# Cavia porcellus ASPA, Uncharacterized protein

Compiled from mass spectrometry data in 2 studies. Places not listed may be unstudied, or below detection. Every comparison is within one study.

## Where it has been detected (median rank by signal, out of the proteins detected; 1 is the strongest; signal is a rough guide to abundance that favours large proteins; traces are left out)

cochlea | #300 of 1300 (1 study)
choroid | #1900 of 6700 (1 study)
sclera | #2900 of 6100 (1 study)